## cbbTP, Transketolase, plasmid in Cupriavidus necator

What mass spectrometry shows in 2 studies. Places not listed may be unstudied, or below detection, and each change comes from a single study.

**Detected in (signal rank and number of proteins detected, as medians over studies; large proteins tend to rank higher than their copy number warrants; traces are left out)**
* cultured cells; rank 450 of 3100 (2 studies, 86 to 810)

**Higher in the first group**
* dilution rate 0.25 per h vs 0.05 per h, both formate-limited, in Cupriavidus necator H16 cells from substrate-limited chemostats: 2.1-fold (n=4)

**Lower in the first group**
* 5% CO2 vs 0.05% CO2, in Cupriavidus necator H16 strain 2071 autotrophic cultures: 5.7-fold (n=3)